Title: Saccharomyces cerevisiae Histone acetyltransferase SAS3 (SAS3) [P34218]

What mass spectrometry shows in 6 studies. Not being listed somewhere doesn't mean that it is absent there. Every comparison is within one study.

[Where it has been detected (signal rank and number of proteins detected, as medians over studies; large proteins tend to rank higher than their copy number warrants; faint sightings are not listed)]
cultured cells; no. 2600 of 4100 (3 studies, 2100 to 2600)

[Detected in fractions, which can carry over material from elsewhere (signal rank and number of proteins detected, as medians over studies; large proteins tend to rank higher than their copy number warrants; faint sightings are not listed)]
cultured cells, 12,000 g pellet; no. 680 of 3600 (1 study)
cultured cells, chromatin; no. 870 of 4300 (2 studies, 690 to 1000)

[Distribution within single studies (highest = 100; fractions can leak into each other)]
fractions of cultured cells: 12,000 g pellet 100, 3,000 g pellet 44, 1,000 g pellet 42, 6,000 g pellet 36, down to 24,000 g pellet 18

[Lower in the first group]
Zeocin vs untreated, in wild-type cells [chromatin fraction of alpha-factor G1-arrested Saccharomyces cerevisiae cells]: 3x (n=3)